**FAM65B (Protein FAM65B) in Homo sapiens**

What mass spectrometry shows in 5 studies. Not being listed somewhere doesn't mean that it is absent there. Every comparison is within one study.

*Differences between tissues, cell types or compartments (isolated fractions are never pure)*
• nucleus vs cytosol, resting cells, in Homo sapiens CD4+ T cells: 3-fold lower (n=3)
• membrane/organelle fraction vs cytosol, resting cells, in Homo sapiens CD4+ T cells: 2-fold lower (n=3)

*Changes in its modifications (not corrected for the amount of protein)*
• S21 phosphorylation (F5H029): 18 nM carfilzomib (24 h) vs DMSO, in human MM.1S multiple myeloma cells: 45-fold higher (n=3)
• S21 phosphorylation (F5H029): 8 days vs 0 min of differentiation, in human pluripotent stem cells differentiating into cerebral organoids: 1.4-fold higher (n=4)
• S21 phosphorylation (F5GX51): DYRK1A knockdown (doxycycline 72 h) vs same cells without doxycycline, in human U251 glioblastoma cells carrying doxycycline-inducible shRNA: 1.6-fold lower (n=4)
• S37 phosphorylation (F5H029): 18 nM carfilzomib (24 h) vs DMSO, in human MM.1S multiple myeloma cells: 7.6-fold higher (n=3)
• S50 phosphorylation (A0A2R8YEE0): ZNF217 knockout vs wild type, in human RC-K8 lymphoma cell clones: 2.2-fold higher (n=4)